== Protein content of nuclear extracts from SMARCC1-knockout human HAP1 cells carrying a degradable SMARCC2 (vehicle control) (1 to 206 of 2065) ==

SMARCC1 and SMARCC2 are paralogous scaffold subunits needed to assemble the BAF chromatin remodelling complex, and losing both prevents complex formation. These near-haploid HAP1 cells lack SMARCC1 and carry a dTAG knock-in on SMARCC2, so that a dTAG ligand can trigger rapid degradation of the remaining scaffold. This sample shows nuclear proteins of the cells after DMSO vehicle treatment only.

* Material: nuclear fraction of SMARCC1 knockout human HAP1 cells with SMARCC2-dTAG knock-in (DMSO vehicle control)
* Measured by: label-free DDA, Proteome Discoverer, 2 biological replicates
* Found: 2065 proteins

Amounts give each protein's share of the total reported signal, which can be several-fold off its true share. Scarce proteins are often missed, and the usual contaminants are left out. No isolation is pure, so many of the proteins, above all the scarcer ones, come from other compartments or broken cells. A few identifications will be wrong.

rank	gene_name	protein_name	abundance (%)	annotated_in
1	HNRNPA2B1	Heterogeneous nuclear ribonucleoproteins A2/B1	4.1	nucleus and nucleoplasm
2	NPM1	Nucleophosmin	3.4	nucleus and nucleolus
3	NCL	Nucleolin	3.3	nucleus and nucleolus
4	HNRNPA1	Heterogeneous nuclear ribonucleoprotein A1	2	nucleus and cytoplasm
5	PARP1	Poly [ADP-ribose] polymerase 1	1.7	chromosome and nucleus
6	PRKDC	DNA-dependent protein kinase catalytic subunit	1.7	nucleus and nucleolus
7	DHX9	ATP-dependent RNA helicase A	1.5	nucleus and nucleoplasm
8	HNRNPA3	Heterogeneous nuclear ribonucleoprotein A3	1.4	nucleus
9	MKI67	Proliferation marker protein Ki-67	1.4	chromosome and nucleus
10	HNRNPK	Heterogeneous nuclear ribonucleoprotein K	1.3	cytoplasm and nucleus
11	HNRNPU	Heterogeneous nuclear ribonucleoprotein U	1.2	nucleus and chromosome
12	HNRNPM	Heterogeneous nuclear ribonucleoprotein M	1.1	nucleus and nucleolus
13	DDX21	Nucleolar RNA helicase 2	0.99	nucleus and nucleolus
14	FLNA	Filamin-A	0.94	cytoplasm and cell cortex
15	HNRNPL	Heterogeneous nuclear ribonucleoprotein L	0.9	nucleus and nucleoplasm
16	DDX5	Probable ATP-dependent RNA helicase DDX5	0.9	nucleus and nucleolus
17	SPTAN1	Spectrin alpha chain, non-erythrocytic 1	0.85	cytoplasm and cytoskeleton
18	ILF3	Interleukin enhancer-binding factor 3	0.84	nucleus and nucleolus
19	TOP1	DNA topoisomerase 1	0.81	nucleus and nucleolus
20	NONO	Non-POU domain-containing octamer-binding protein	0.77	nucleus and nucleolus
21	SFPQ	Splicing factor, proline- and glutamine-rich	0.72	nucleus and cytoplasm
22	SPTBN1	Spectrin beta chain, non-erythrocytic 1	0.7	cytoplasm and cytoskeleton
23	SRSF1	Serine/arginine-rich splicing factor 1	0.66	cytoplasm and nucleus
24	SNRNP200	U5 small nuclear ribonucleoprotein 200 kDa helicase	0.63	nucleus
25	PRPF8	Pre-mRNA-processing-splicing factor 8	0.6	nucleus
26	ATP5F1A	ATP synthase F(1) complex subunit alpha, mitochondrial	0.59	mitochondrion and cell membrane
27	THRAP3	Thyroid hormone receptor-associated protein 3	0.58	nucleus and nucleoplasm
28	ATP5F1B	ATP synthase F(1) complex subunit beta, mitochondrial	0.56	mitochondrion
29	DDX17	Probable ATP-dependent RNA helicase DDX17	0.53	nucleus and nucleolus
30	GTF2I	General transcription factor II-I	0.5	cytoplasm and nucleus
31	HNRNPC	Heterogeneous nuclear ribonucleoproteins C1/C2	0.49	nucleus
32	ILF2	Interleukin enhancer-binding factor 2	0.49	nucleus and nucleolus
33	MATR3	Matrin-3	0.47	nucleus
34	HNRNPD	Heterogeneous nuclear ribonucleoprotein D0	0.46	nucleus and cytoplasm
35	ELAVL1	ELAV-like protein 1	0.46	cytoplasm and nucleus
36	BCLAF1	Bcl-2-associated transcription factor 1	0.43	cytoplasm and nucleus
37	TOP2A	DNA topoisomerase 2-alpha	0.43	cytoplasm and nucleus
38	NUMA1	Nuclear mitotic apparatus protein 1	0.42	nucleus and nucleoplasm
39	MAP4	Microtubule-associated protein 4	0.42	cytoplasm and cytoskeleton
40	PPIB	Peptidyl-prolyl cis-trans isomerase B	0.4	virion and endoplasmic reticulum
41	EFTUD2	116 kDa U5 small nuclear ribonucleoprotein component	0.39	nucleus
42	HNRNPR	Heterogeneous nuclear ribonucleoprotein R	0.38	nucleus and microsome
43	LRPPRC	Leucine-rich PPR motif-containing protein, mitochondrial	0.38	mitochondrion and nucleus
44	SRSF7	Serine/arginine-rich splicing factor 7	0.38	nucleus and cytoplasm
45	ACIN1	Apoptotic chromatin condensation inducer in the nucleus	0.38	nucleus and nucleoplasm
46	ALYREF	THO complex subunit 4	0.37	nucleus and cytoplasm
47	MYH10	Myosin-10	0.37	cell projection and lamellipodium
48	RBMX	RNA-binding motif protein, X chromosome	0.37	nucleus
49	H4C1	Histone H4	0.36	nucleus and chromosome
50	HSPD1	60 kDa heat shock protein, mitochondrial	0.36	mitochondrion
51	HSPA8	Heat shock cognate 71 kDa protein	0.35	cytoplasm and melanosome
52	XRCC6	X-ray repair cross-complementing protein 6	0.33	nucleus and chromosome
53	ERH	Enhancer of rudimentary homolog	0.33	nucleus
54	HNRNPH3	Heterogeneous nuclear ribonucleoprotein H3	0.32	nucleus
55	SUPT16H	FACT complex subunit SPT16	0.32	nucleus and chromosome
56	SRRM2	Serine/arginine repetitive matrix protein 2	0.31	nucleus
57	RBM14	RNA-binding protein 14	0.31	nucleus and nucleolus
58	DBN1	Drebrin	0.3	cytoplasm and cell projection
59	MYBBP1A	Myb-binding protein 1A	0.3	cytoplasm and nucleus
60	NOLC1	Nucleolar and coiled-body phosphoprotein 1	0.29	nucleus and nucleolus
61	DHX15	ATP-dependent RNA helicase DHX15	0.29	nucleus and nucleolus
62	FUS	RNA-binding protein FUS	0.29	nucleus
63	RRP1B	Ribosomal RNA processing protein 1 homolog B	0.28	nucleus and nucleolus
64	HNRNPDL	Heterogeneous nuclear ribonucleoprotein D-like	0.28	nucleus and cytoplasm
65	DEK	Protein DEK	0.28	nucleus
66	FBL	rRNA 2'-O-methyltransferase fibrillarin	0.28	nucleus and nucleolus
67	DYNC1H1	Cytoplasmic dynein 1 heavy chain 1	0.28	cytoplasm and cytoskeleton
68	SNRNP70	U1 small nuclear ribonucleoprotein 70 kDa	0.28	nucleus and nucleoplasm
69	DDX18	ATP-dependent RNA helicase DDX18	0.27	nucleus and nucleolus
70	PSIP1	PC4 and SFRS1-interacting protein	0.27	nucleus
71	H2BC18	Histone H2B type 2-F	0.27	nucleus and chromosome
72	PRPF19	Pre-mRNA-processing factor 19	0.26	nucleus and nucleoplasm
73	SMC1A	Structural maintenance of chromosomes protein 1A	0.26	nucleus and chromosome
74	PNN	Pinin	0.26	nucleus and cell junction
75	NAT10	RNA cytidine acetyltransferase	0.25	nucleus and nucleolus
76	PRPF6	Pre-mRNA-processing factor 6	0.25	nucleus and nucleoplasm
77	SF3B1	Splicing factor 3B subunit 1	0.25	nucleus
78	DDX3X	ATP-dependent RNA helicase DDX3X	0.25	cell membrane and nucleus
79	TPR	Nucleoprotein TPR	0.25	nucleus and nuclear pore complex
80	TCOF1	Treacle protein	0.25	nucleus and nucleolus
81	CLTC	Clathrin heavy chain 1	0.24	cytoplasmic vesicle membrane and membrane
82	NOP56	Nucleolar protein 56	0.24	nucleus and nucleolus
83	HNRNPA0	Heterogeneous nuclear ribonucleoprotein A0	0.24	nucleus
84	SRSF9	Serine/arginine-rich splicing factor 9	0.23	nucleus
85	PDCD11	Protein RRP5 homolog	0.23	nucleus and nucleolus
86	SRSF3	Serine/arginine-rich splicing factor 3	0.23	nucleus and cytoplasm
87	SNRPD3	Small nuclear ribonucleoprotein Sm D3	0.23	cytoplasm and cytosol
88	MYH9	Myosin-9	0.23	cytoplasm and cytoskeleton
89	ACTN4	Alpha-actinin-4	0.23	nucleus and cytoplasm
90	SAFB	Scaffold attachment factor B1	0.21	nucleus
91	SF3B3	Splicing factor 3B subunit 3	0.21	nucleus
92	KHDRBS1	KH domain-containing, RNA-binding, signal transduction-associated protein 1	0.21	nucleus and cytoplasm
93	MDC1	Mediator of DNA damage checkpoint protein 1	0.21	nucleus and chromosome
94	EIF4A3	Eukaryotic initiation factor 4A-III	0.21	nucleus and cytoplasm
95	SSRP1	FACT complex subunit SSRP1	0.2	nucleus and nucleolus
96	DDX23	Probable ATP-dependent RNA helicase DDX23	0.2	nucleus and chromosome
97	SRRT	Serrate RNA effector molecule homolog	0.19	nucleus and nucleoplasm
98	NOP58	Nucleolar protein 58	0.19	nucleus and nucleolus
99	DKC1	H/ACA ribonucleoprotein complex subunit DKC1	0.19	nucleus and nucleolus
100	XRCC5	X-ray repair cross-complementing protein 5	0.19	nucleus and nucleolus
101	PTBP1	Polypyrimidine tract-binding protein 1	0.19	nucleus
102	RCC1	Regulator of chromosome condensation	0.19	nucleus and chromosome
103	SF3B2	Splicing factor 3B subunit 2	0.18	nucleus
104	UBTF	Nucleolar transcription factor 1	0.17	nucleus and nucleolus
105	NOP2	28S rRNA (cytosine(4447)-C(5))-methyltransferase	0.17	nucleus and nucleolus
106	TCERG1	Transcription elongation regulator 1	0.17	nucleus
107	HP1BP3	Heterochromatin protein 1-binding protein 3	0.17	nucleus and chromosome
108	HMGB2	High mobility group protein B2	0.17	nucleus and chromosome
109	POLDIP3	Polymerase delta-interacting protein 3	0.17	nucleus and cytoplasm
110	RSL1D1	Ribosomal L1 domain-containing protein 1	0.17	nucleus and nucleolus
111	RPLP2	Large ribosomal subunit protein P2	0.17	
112	HSPA9	Stress-70 protein, mitochondrial	0.17	mitochondrion and nucleus
113	SNRNP40	U5 small nuclear ribonucleoprotein 40 kDa protein	0.17	nucleus
114	RPL4	Large ribosomal subunit protein uL4	0.16	cytoplasm
115	SNRPD2	Small nuclear ribonucleoprotein Sm D2	0.16	cytoplasm and cytosol
116	HNRNPH1	Heterogeneous nuclear ribonucleoprotein H	0.16	nucleus and nucleoplasm
117	SART1	U4/U6.U5 tri-snRNP-associated protein 1	0.16	nucleus
118	CDC5L	Cell division cycle 5-like protein	0.16	nucleus and cytoplasm
119	HMGB1	High mobility group protein B1	0.16	nucleus and chromosome
120	PHB1	Prohibitin 1	0.16	mitochondrion and nucleus
121	FLNB	Filamin-B	0.16	cytoplasm and cell cortex
122	RBM25	RNA-binding protein 25	0.15	nucleus and cytoplasm
123	H1-10	Histone H1.10	0.15	nucleus and chromosome
124	API5	Apoptosis inhibitor 5	0.15	nucleus and cytoplasm
125	LYAR	Cell growth-regulating nucleolar protein	0.15	nucleus and nucleolus
126	HDGFL2	Hepatoma-derived growth factor-related protein 2	0.15	nucleus and cytoplasm
127	SYNCRIP	Heterogeneous nuclear ribonucleoprotein Q	0.14	cytoplasm and microsome
128	RAN	GTP-binding nuclear protein Ran	0.14	nucleus and cytoplasm
129	SMU1	WD40 repeat-containing protein SMU1	0.14	cytoplasm and nucleus
130	H3-3A	Histone H3.3	0.14	nucleus and chromosome
131	RPL7	Large ribosomal subunit protein uL30	0.14	cytoplasm
132	SAP18	Histone deacetylase complex subunit SAP18	0.14	nucleus and cytoplasm
133	H1-2	Histone H1.2	0.14	nucleus and chromosome
134	PRPF40A	Pre-mRNA-processing factor 40 homolog A	0.14	nucleus
135	SF3A1	Splicing factor 3A subunit 1	0.13	nucleus
136	KIF2C	Kinesin-like protein KIF2C	0.13	cytoplasm and cytoskeleton
137	ZNF326	DBIRD complex subunit ZNF326	0.13	nucleus
138	PHB2	Prohibitin-2	0.13	mitochondrion and cytoplasm
139	ZFR	Zinc finger RNA-binding protein	0.13	nucleus and cytoplasm
140	TRA2B	Transformer-2 protein homolog beta	0.13	nucleus
141	RPL27	Large ribosomal subunit protein eL27	0.13	cytoplasm and cytosol
142	CTTN	Src substrate cortactin	0.13	cytoplasm and cytoskeleton
143	USP39	Ubiquitin carboxyl-terminal hydrolase 39	0.13	nucleus
144	YLPM1	YLP motif-containing protein 1	0.12	nucleus
145	ATAD2	ATPase family AAA domain-containing protein 2	0.12	nucleus
146	SLC25A5	ADP/ATP translocase 2	0.12	mitochondrion and membrane
147	SUGP2	SURP and G-patch domain-containing protein 2	0.12	nucleus
148	DDX46	Probable ATP-dependent RNA helicase DDX46	0.12	nucleus and cajal body
149	RPS3A	Small ribosomal subunit protein eS1	0.12	cytoplasm and nucleus
150	SLTM	SAFB-like transcription modulator	0.12	nucleus
151	TUBB	Tubulin beta chain	0.12	cytoplasm and cytoskeleton
152	EWSR1	RNA-binding protein EWS	0.12	nucleus and cytoplasm
153	ZNF638	Zinc finger protein 638	0.12	nucleus
154	SARNP	SAP domain-containing ribonucleoprotein	0.12	nucleus
155	RPL7A	Large ribosomal subunit protein eL8	0.12	cytoplasm
156	VDAC1	Non-selective voltage-gated ion channel VDAC1	0.12	mitochondrion and cell membrane
157	SNRPD1	Small nuclear ribonucleoprotein Sm D1	0.12	cytoplasm and cytosol
158	RNPS1	RNA-binding protein with serine-rich domain 1	0.12	nucleus and cytoplasm
159	MSN	Moesin	0.12	cell membrane and cytoplasm
160	RBM10	RNA-binding protein 10	0.12	nucleus
161	VDAC2	Non-selective voltage-gated ion channel VDAC2	0.11	mitochondrion and membrane
162	TIAL1	Nucleolysin TIAR	0.11	nucleus and cytoplasm
163	RPL3	Large ribosomal subunit protein uL3	0.11	nucleus and nucleolus
164	CORO1C	Coronin-1C	0.11	cell membrane and cell projection
165	RCC2	Protein RCC2	0.11	nucleus and nucleolus
166	SNRPB	Small nuclear ribonucleoprotein-associated proteins B and B'	0.11	cytoplasm and cytosol
167	DDX1	ATP-dependent RNA helicase DDX1	0.11	nucleus and cytoplasm
168	TJP1	Tight junction protein 1	0.11	cell membrane and cell junction
169	RBM39	RNA-binding protein 39	0.11	nucleus
170	TOP2B	DNA topoisomerase 2-beta	0.11	nucleus and nucleolus
171	ATP5PO	ATP synthase peripheral stalk subunit OSCP, mitochondrial	0.11	mitochondrion
172	NKRF	NF-kappa-B-repressing factor	0.11	nucleus and nucleolus
173	SMARCA5	SWI/SNF-related matrix-associated actin-dependent regulator of chromatin subfamily A member 5	0.11	nucleus and chromosome
174	PDS5A	Sister chromatid cohesion protein PDS5 homolog A	0.11	nucleus
175	HMGA1	High mobility group protein HMG-I/HMG-Y	0.1	nucleus and chromosome
176	DNMT1	DNA (cytosine-5)-methyltransferase 1	0.1	nucleus
177	SNRPA1	U2 small nuclear ribonucleoprotein A'	0.1	nucleus
178	HNRNPAB	Heterogeneous nuclear ribonucleoprotein A/B	0.1	nucleus and cytoplasm
179	SNU13	NHP2-like protein 1	0.1	nucleus and nucleolus
180	U2SURP	U2 snRNP-associated SURP motif-containing protein	0.1	nucleus
181	MPRIP	Myosin phosphatase Rho-interacting protein	0.1	cytoplasm and cytoskeleton
182	PHF6	PHD finger protein 6	0.1	nucleus and nucleolus
183	EEF1A1	Elongation factor 1-alpha 1	0.1	cytoplasm and nucleus
184	SMCHD1	Structural maintenance of chromosomes flexible hinge domain-containing protein 1	0.1	chromosome
185	SEPTIN9	Septin-9	0.1	cytoplasm and cytoskeleton
186	TMPO	Lamina-associated polypeptide 2, isoform alpha	0.1	nucleus and chromosome
187	CEBPZ	CCAAT/enhancer-binding protein zeta	0.1	nucleus
188	BAZ1B	Tyrosine-protein kinase BAZ1B	0.1	nucleus
189	RTCB	RNA-splicing ligase RtcB homolog	0.099	nucleus and cytoplasm
190	HADHA	Trifunctional enzyme subunit alpha, mitochondrial	0.099	mitochondrion
191	KPNA2	Importin subunit alpha-1	0.098	cytoplasm and nucleus
192	XRN2	5'-3' exoribonuclease 2	0.098	nucleus and nucleolus
193	SND1	Staphylococcal nuclease domain-containing protein 1	0.098	cytoplasm and nucleus
194	RBM15	RNA-binding protein 15	0.098	nucleus and nucleoplasm
195	DHX30	ATP-dependent RNA helicase DHX30	0.097	cytoplasm and mitochondrion
196	DDX24	ATP-dependent RNA helicase DDX24	0.097	cytoplasm and nucleus
197	SNRPA	U1 small nuclear ribonucleoprotein A	0.095	nucleus
198	HNRNPUL2	Heterogeneous nuclear ribonucleoprotein U-like protein 2	0.095	nucleus
199	SLC25A3	Solute carrier family 25 member 3	0.094	mitochondrion
200	CALD1	Caldesmon	0.094	cytoplasm and cytoskeleton
201	RPL18	Large ribosomal subunit protein eL18	0.094	cytoplasm and cytosol
202	RACGAP1	Rac GTPase-activating protein 1	0.092	nucleus and cytoplasm
203	RFC4	Replication factor C subunit 4	0.092	nucleus
204	RIF1	Telomere-associated protein RIF1	0.09	nucleus and chromosome
205	RPL12	Large ribosomal subunit protein uL11	0.09	cytoplasm
206	NNT	NAD(P) transhydrogenase, mitochondrial	0.089	mitochondrion

The most abundant proteins are hnRNPs, nucleolar proteins and DNA-repair enzymes typical of a nuclear extract. Mitochondrial proteins (ATP synthase subunits, HSPD1, LRPPRC) and cytoskeletal proteins also rank highly, so the fraction is not free of other compartments.